**Mospd3, Motile sperm domain containing 3 in Rattus norvegicus [A6J017]**

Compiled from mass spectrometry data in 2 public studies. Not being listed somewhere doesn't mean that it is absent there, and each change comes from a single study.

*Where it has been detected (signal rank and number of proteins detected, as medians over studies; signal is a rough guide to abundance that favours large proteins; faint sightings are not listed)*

• INS-1E cells: no. 5700 of 10000 (1 study)

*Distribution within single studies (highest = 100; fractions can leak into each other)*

• fractions of INS-1E cells: membranes 100, nucleus 49, whole 37

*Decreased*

• membrane-enriched fraction of rat L6 myoblast cell line differentiated into myotubes; 3 days of differentiation vs undifferentiated myoblasts: 1.8× (n=3)
• membrane-enriched fraction of rat L6 myoblast cell line differentiated into myotubes; 7-day myotubes vs undifferentiated myoblasts: 2× (n=3)

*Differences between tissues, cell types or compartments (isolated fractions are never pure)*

• Rattus norvegicus INS-1E cells; membrane fraction vs total lysate: 2.1× higher (n=3)